Grin2a – Glutamate receptor ionotropic, NMDA 2A in Mus musculus [P35436]

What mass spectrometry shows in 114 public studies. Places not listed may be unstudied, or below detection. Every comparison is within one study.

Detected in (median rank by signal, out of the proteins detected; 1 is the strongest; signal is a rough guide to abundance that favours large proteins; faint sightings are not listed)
dentate gyrus — no. 780 of 4700 (1 study)
prefrontal cortex — no. 1500 of 5600 (4 studies, 1000 to 2100)
hippocampus — no. 1400 of 4500 (35 studies, middle half 1000 to 1700)
cerebral cortex — no. 1600 of 5600 (12 studies, middle half 1000 to 2300)
thalamus — no. 2300 of 8800 (1 study)
cortex — no. 1700 of 4200 (1 study)
brain — no. 2000 of 5800 (28 studies, middle half 1600 to 2500)
medial prefrontal cortex — no. 1400 of 2400 (1 study)
hypothalamus — no. 2500 of 6800 (2 studies, 2200 to 2700)
frontal cortex — no. 2300 of 5400 (2 studies, 2200 to 2400)
striatum — no. 2900 of 7200 (4 studies, 2200 to 3700)
hippocampal CA pyramidal cell layer — no. 2200 of 3800 (1 study)
C2C12 myotubes — no. 2200 of 3600 (1 study)
dentate gyrus granule cell layer — no. 2400 of 3700 (1 study)
quadriceps muscle — no. 2500 of 4000 (1 study)
cerebellum — no. 3600 of 6700 (4 studies, 2700 to 3900)
hippocampal graft (Homo sapiens with Mus musculus) — no. 3900 of 7600 (1 study)
colon (Mus musculus with Citrobacter rodentium) — no. 3200 of 4700 (1 study)
cortical neurons — no. 4500 of 8600 (1 study)
primary neurons — no. 5100 of 9200 (1 study)
hippocampal neurons — no. 5100 of 8000 (1 study)

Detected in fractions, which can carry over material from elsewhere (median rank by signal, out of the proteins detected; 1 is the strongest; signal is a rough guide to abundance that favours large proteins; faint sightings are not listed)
cerebral cortex, synaptoneurosomes — no. 590 of 8600 (1 study)
brain, membranes — no. 460 of 3900 (3 studies, 360 to 650)
forebrain, integral membranes — no. 420 of 1900 (1 study)
hippocampus, synaptic membranes — no. 520 of 2900 (1 study)
hippocampus, FACS-sorted mossy fiber synaptosomes — no. 510 of 2400 (1 study)
prefrontal cortex, synaptic membranes — no. 590 of 3100 (1 study)
brain, synaptoneurosomes — no. 740 of 4300 (1 study)
hippocampus, synaptosomes — no. 800 of 4800 (5 studies, 430 to 1100)
brain, synaptic vesicles — no. 650 of 3100 (1 study)
cerebral cortex, synaptosomes — no. 1200 of 6400 (2 studies, 710 to 1700)
hippocampus, P2 membrane fraction — no. 860 of 2900 (1 study)

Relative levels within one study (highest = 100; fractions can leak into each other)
brain 100, liver 46, kidney 27
hippocampus 100, cerebral cortex 71, cerebellum 24
brain 100, liver 25, kidney 21
hippocampus 100, frontal cortex 72, olfactory bulb 34, tectum 32, down to cerebellum 28

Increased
4 weeks vs 1 week of age — brain of C57BL/6J mice — 5.5× (n=9)

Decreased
NMDA-induced chemical LTD vs untreated — primary cortical neurons cultured from E16.5 C57BL/6 mouse embryos — 1.4× (n=4)

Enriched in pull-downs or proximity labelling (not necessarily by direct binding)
photosensitizer compound 2 vs control compound — cerebellum homogenates of 5-week-old mice — quantified only in photosensitizer (n=3)
PSD95 turboID vs cytosolic turboID — streptavidin pull-downs of biotinylated proteins from mouse cortical neurons — 8.8× (n=2)
PSD95 turboID vs no turboID — streptavidin pull-downs of biotinylated proteins from mouse cortical neurons — 18× (n=2)
PSD95 BioID pull-down vs luciferase BioID control — BioID streptavidin pull-downs from cultured mouse cortical neurons — 2.5× (n=3)
PSD95 intrabody-TurboID vs control TurboID, wild-type mice, 1 month — biotinylated proteins captured from hippocampal CA1 pyramidal neurons of mice — 6.9× (n=4)
PSD95 intrabody-TurboID vs control TurboID, AppNL-G-F mice, 1 month — biotinylated proteins captured from hippocampal CA1 pyramidal neurons of mice — 4× (n=4)
PSD95 intrabody-TurboID vs control TurboID, wild-type mice, 6 months — biotinylated proteins captured from hippocampal CA1 pyramidal neurons of mice — 5.2× (n=4)
PSD95 intrabody-TurboID vs control TurboID, AppNL-G-F mice, 6 months — biotinylated proteins captured from hippocampal CA1 pyramidal neurons of mice — 4.9× (n=4); this study has 3 more such comparisons
PSD95-FLAG pull-down vs no-FLAG control — anti-FLAG pull-downs from hippocampus of P150 mice — 210× (n=3)
PSD-targeted TurboID vs no TurboID — streptavidin pull-downs from somatosensory cortex of Tlx3-Cre mice (layer 5 IT neurons) — 45× (n=2)
PSD-targeted TurboID vs cytoplasmic TurboID — streptavidin pull-downs from somatosensory cortex of Tlx3-Cre mice (layer 5 IT neurons) — 10× (n=3)
PSD-targeted TurboID vs no TurboID — streptavidin pull-downs from somatosensory cortex of Sim1-Cre mice (layer 5 PT neurons) — 27× (n=2)
PSD-targeted TurboID vs cytoplasmic TurboID — streptavidin pull-downs from somatosensory cortex of Sim1-Cre mice (layer 5 PT neurons) — 7.9× (n=3)
Anxa1-Cre APEX2 pull-down vs Cre-negative control, Lrrk2 G2019S vehicle — streptavidin pull-downs of APEX2-biotinylated proteins from the substantia nigra pars compacta of adult mice with Anxa1-Cre-targeted dopamine neurons — 8.3× (n=3)

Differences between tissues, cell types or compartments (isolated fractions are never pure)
cerebellum vs hippocampus, males — Mus musculus synaptic membranes — 9.3× lower (n=4)
cerebellum vs frontal cortex — Mus musculus — 2.5× lower (n=8)
hippocampus vs cerebral cortex — Mus musculus — 1.8× higher (n=16)
kidney vs brain — Mus musculus — 3.8× lower (n=2)
kidney vs brain — Mus musculus — 4.8× lower (n=2)
liver vs brain — Mus musculus — 2.2× lower (n=2)
liver vs brain — Mus musculus — 4.1× lower (n=2)

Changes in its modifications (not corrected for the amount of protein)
S1025 phosphorylation (P35436): pilocarpine-induced status epilepticus vs mock treatment, both 4 h after, diazepam given to both — hippocampus of adult male C57BL/6N mice — 1.4× lower (n=4)
S1048 phosphorylation (P35436): TrkC D240A;D242A knock-in vs wild type — cortex of 4-6 week-old mice — 1.3× higher (n=4)
S1059 phosphorylation (P35436): pilocarpine-induced status epilepticus vs mock treatment, both 4 h after, diazepam given to both — hippocampus of adult male C57BL/6N mice — 1.3× lower (n=4)
S1062 phosphorylation (P35436): pilocarpine-induced status epilepticus vs mock treatment, both 4 h after, diazepam given to both — hippocampus of adult male C57BL/6N mice — 1.3× lower (n=4)
S1198 phosphorylation (P35436): pilocarpine-induced status epilepticus vs mock treatment, both 24 h after, diazepam given to both — hippocampus of adult male C57BL/6N mice — 1.4× lower (n=4)
S1201 phosphorylation (P35436): pilocarpine-induced status epilepticus vs mock treatment, both 4 h after, diazepam given to both — hippocampus of adult male C57BL/6N mice — 1.4× lower (n=4)
S1201 phosphorylation (P35436): pilocarpine-induced status epilepticus vs mock treatment, both 24 h after, diazepam given to both — hippocampus of adult male C57BL/6N mice — 1.4× lower (n=4)
S1204 phosphorylation (P35436): TrkC D240A;D242A knock-in vs wild type — cortex of 4-6 week-old mice — 1.5× lower (n=4)
S1204 phosphorylation (P35436): pilocarpine-induced status epilepticus vs mock treatment, both 4 h after, diazepam given to both — hippocampus of adult male C57BL/6N mice — 1.4× lower (n=4)
S1204 phosphorylation (P35436): pilocarpine-induced status epilepticus vs mock treatment, both 24 h after, diazepam given to both — hippocampus of adult male C57BL/6N mice — 1.3× lower (n=4)
S1327 phosphorylation (P35436): TrkC D240A;D242A knock-in vs wild type — hippocampus of 4-week-old mice — 1.5× higher (n=4)
S1416 phosphorylation (P35436): pilocarpine-induced status epilepticus vs mock treatment, both 4 h after, diazepam given to both — hippocampus of adult male C57BL/6N mice — 1.7× lower (n=4)
S890 phosphorylation (P35436): pilocarpine-induced status epilepticus vs mock treatment, both 4 h after, diazepam given to both — hippocampus of adult male C57BL/6N mice — 1.4× lower (n=4)
S892 phosphorylation (P35436): pilocarpine-induced status epilepticus vs mock treatment, both 4 h after, diazepam given to both — hippocampus of adult male C57BL/6N mice — 1.3× lower (n=4)
S929 phosphorylation (P35436): TrkC D240A;D242A knock-in vs wild type — cortex of 4-6 week-old mice — 1.4× higher (n=4)
S929 phosphorylation (P35436): pilocarpine-induced status epilepticus vs mock treatment, both 4 h after, diazepam given to both — hippocampus of adult male C57BL/6N mice — 1.3× lower (n=4)
S936 phosphorylation (P35436): pilocarpine-induced status epilepticus vs mock treatment, both 4 h after, diazepam given to both — hippocampus of adult male C57BL/6N mice — 1.4× lower (n=4)
T1164 phosphorylation (P35436): TrkC D240A;D242A knock-in vs wild type — cortex of 4-6 week-old mice — 1.4× higher (n=4)
Y1051 phosphorylation (P35436): pilocarpine-induced status epilepticus vs mock treatment, both 4 h after, diazepam given to both — hippocampus of adult male C57BL/6N mice — 1.3× lower (n=4)